# Human THP-1 lysate proteins captured by 5'-triphosphate versus 5'-hydroxyl single-stranded RNA

A synthetic single-stranded RNA matching the 5' end of a coronavirus genome was made with a 5' triphosphate and compared with a matching RNA carrying a 5' hydroxyl. Both were bound to beads and incubated with lysate from human THP-1 monocytic cells. An uncapped 5' triphosphate marks many viral RNAs as foreign and is recognised by RIG-I and by IFIT proteins.

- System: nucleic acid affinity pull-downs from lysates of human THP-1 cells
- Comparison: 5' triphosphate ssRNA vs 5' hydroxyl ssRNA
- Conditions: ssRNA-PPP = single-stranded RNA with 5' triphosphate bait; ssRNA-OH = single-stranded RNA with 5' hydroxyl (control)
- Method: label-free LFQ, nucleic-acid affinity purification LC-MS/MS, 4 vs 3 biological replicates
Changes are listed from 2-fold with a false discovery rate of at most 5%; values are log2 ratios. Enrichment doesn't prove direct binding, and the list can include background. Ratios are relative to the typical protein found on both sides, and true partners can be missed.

Of 459 proteins tested, 37 were enriched.

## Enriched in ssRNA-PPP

| gene | log2 fold change | same direction in | q |
| --- | --- | --- | --- |
| CLPB | +12.2 | 4/4 | 7e-05 |
| IFIT1 | +9.5 | 4/4 | 2e-06 |
| IFIT3 | +8.4 | 4/4 | 4e-06 |
| NTPCR | +8.1 | 4/4 | 7e-05 |
| NCBP1 | +6.3 | 4/4 | 2e-06 |
| NCBP2 | +5.6 | 4/4 | 3e-05 |
| RBMS2 | +4.5 | 4/4 | 7e-05 |
| CMTR1 | +4.5 | 4/4 | 0.0003 |
| HNRNPD | +4.2 | 4/4 | 2e-06 |
| XRN1 | +3.5 | 4/4 | 0.003 |
| MSI2 | +3.4 | 4/4 | 0.0002 |
| RBMS1 | +3.4 | 4/4 | 3e-05 |
| PCF11 | +3.1 | 4/4 | 0.01 |
| FAM98B | +3.1 | 2/2 | 0.01 |
| DHX15 | +2.6 | 4/4 | 0.0002 |
| SRP14 | +2.2 | 4/4 | 0.02 |
| DAZAP1 | +2.1 | 4/4 | 0.0006 |
| CDKN2AIP | +2.0 | 4/4 | 0.0004 |
| RTCB | +2.0 | 4/4 | 0.005 |
| DDX1 | +1.9 | 4/4 | 0.0003 |
| KPNA2 | +1.8 | 4/4 | 0.05 |
| XRN2 | +1.8 | 4/4 | 0.003 |
| ERI1 | +1.7 | 4/4 | 0.007 |
| MRPS7 | +1.6 | 4/4 | 0.009 |
| DAP3 | +1.5 | 3/3 | 0.03 |
| CDKN2AIPNL | +1.5 | 4/4 | 0.009 |
| MCM2 | +1.3 | 2/2 | 0.05 |
| SUGP2 | +1.2 | 4/4 | 0.03 |
| PCMTD1 | +1.1 | 4/4 | 0.02 |

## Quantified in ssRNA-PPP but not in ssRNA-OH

| symbol | replicates detected |
| --- | --- |
| IFIT5 | 4/4 |
| RIGI | 4/4 |
| DDX54 | 4/4 |
| TENT4B | 4/4 |
| ZC3HAV1 | 4/4 |
| CLP1 | 4/4 |
| TK1 | 4/4 |
| ZC3H7B | 4/4 |

IFIT1 and IFIT5, which bind 5'-triphosphate RNA ends, and their partner IFIT3 are strongly enriched, and RIG-I was detected with the triphosphate bait but not with the hydroxyl control. The nuclear cap-binding proteins NCBP1 and NCBP2, the cap methyltransferase CMTR1 and the exonucleases XRN1 and XRN2 also act on or bind 5' RNA ends.